Title: Danio rerio plrg1 – Pleiotropic regulator 1

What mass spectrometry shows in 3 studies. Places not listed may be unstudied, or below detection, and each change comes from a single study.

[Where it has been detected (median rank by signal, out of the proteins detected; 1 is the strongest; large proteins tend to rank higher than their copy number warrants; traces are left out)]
larval trunk — #1900 of 5700 (1 study)
PAC2 cells — #2400 of 6400 (1 study)
larva — #2500 of 6000 (1 study)